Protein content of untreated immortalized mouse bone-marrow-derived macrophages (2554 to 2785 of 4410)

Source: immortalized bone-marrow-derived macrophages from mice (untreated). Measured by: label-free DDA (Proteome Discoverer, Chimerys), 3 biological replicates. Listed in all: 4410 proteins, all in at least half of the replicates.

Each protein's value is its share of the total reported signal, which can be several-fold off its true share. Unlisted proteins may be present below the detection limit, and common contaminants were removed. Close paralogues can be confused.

Symbol,Amount (ppm)
Oasl1,25
Ndufa9,25
Ltn1,25
Ttc1,25
Atxn3,25
Rab32,25
Tbrg4,25
Nck1,25
Gng2,25
Thoc3,24
Ppip5k2,24
Commd1,24
Exosc2,24
Mrps25,24
Irf5,24
Dcun1d1,24
Pole3,24
Ero1b,24
Trim14,24
Frg1,24
Dbr1,24
Tp53bp1,24
Commd4,24
Vamp7,24
Usp36,24
Ak3,24
Cd2bp2,24
Helb,24
Gltp,24
Shc1,24
Sra1,24
Cog7,24
Stxbp5,24
Dcakd,24
Gpsm3,24
Mrpl14,24
Prune1,24
Acot13,24
Cdk5,24
Tbc1d13,23
Arl2,23
Bag3,23
Trmt61a,23
Psmg4,23
Stk3,23
Ttc21b,23
Vrk1,23
N4bp1,23
Tecpr1,23
Dip2b,23
Arhgef10l,23
Lamtor1,23
Smpdl3a,23
B4galnt1,23
Cog4,23
Tlr2,23
Sap18,23
Micos13,23
Nagpa,23
Nfatc2,23
Rabggtb,23
Slirp,23
Trappc11,23
Mphosph6,23
Isg15,23
Otud4,23
Uqcrh,23
Txndc9,23
Nudcd3,23
Emilin2,23
Nmral1,23
Rbks,23
Ercc2,23
Chchd6,22
Cog6,22
Fnta,22
Dpf2,22
Pdhx,22
Bag5,22
Tnfaip2,22
Rdh11,22
Dnajc21,22
Agfg2,22
Map3k7,22
Sec24a,22
Sugp1,22
Daglb,22
Cit,22
Ntmt1,22
Kdm5c,22
Bloc1s4,22
Ylpm1,22
Nme4,22
Lig3,22
Adar,22
Lancl2,22
Actr10,22
Tacc1,22
Dennd4b,22
Rps6ka5,22
Slain2,22
Cdc42bpb,22
Vhl,22
Pald1,22
Pde12,22
Abcd2,22
Dimt1,22
Arap3,22
Kif3b,22
Arl8a,22
Bcl10,22
Lss,22
Tlr7,22
Cggbp1,22
Mindy1,22
Zc3hc1,22
Trmt5,22
Fip1l1,22
Usp19,22
Hps5,22
Ndufaf2,22
Crnkl1,21
Neu1,21
Cdc123,21
Armc6,21
Atg5,21
Wdr6,21
Fcgr1,21
Arfgef3,21
Pcid2,21
Cdk9,21
Ube2f,21
Wdr70,21
Hpgd,21
Anapc5,21
Tssc4,21
Mtdh,21
Fgd3,21
Comtd1,21
Tank,21
Ifrd2,21
Xrcc5,21
Ubl5,21
Fis1,21
Q922M7,21
Cnot7,21
Mtx1,21
Zbtb8os,21
Gcat,21
Cisd1,21
Urb1,21
Ubxn6,21
Hsbp1,21
Tyms,21
Appl1,21
Cnpy4,21
Mrps5,21
Aaas,21
Mrpl39,21
Mtor,21
Rad23a,21
Mrpl4,21
Arfip2,21
Knop1,21
Ube2q1,20
Mrps6,20
Abhd11,20
Cdk7,20
Rab3il1,20
Dctn3,20
Slc25a13,20
Ppan,20
Faim,20
Cox7a2,20
Nop53,20
Rbms1,20
Pum3,20
Wdr33,20
Clasp1,20
Ube4a,20
Uri1,20
Rida,20
Rab18,20
Atad2,20
Cdkn1b,20
Ppp1r12c,20
Rbm8a,20
Pacs1,20
Uap1,20
Csnk1g1,20
Gbf1,20
QNG1,20
Arf5,20
Dctpp1,20
Tdp2,20
Osbpl9,20
Malt1,20
Wdr4,20
Chkb,20
Arhgap22,20
Pc,20
Fkbp9,20
Exosc3,20
Saal1,20
Leo1,20
Pdcd4,20
Necap1,20
Lsm7,20
Pctp,20
Ube2z,20
Ap5b1,20
Myd88,20
Get4,20
Oga,20
Dock11,20
Ptpn2,20
Ndufs8,20
Lrch3,20
Mrps10,20
Rer1,20
Junb,19
Irak4,19
Atad3a,19
Carhsp1,19
Senp3,19
Gne,19
Engase,19
Dhps,19
Mrpl2,19
Ptp4a2,19
Arhgap18,19
Rprd2,19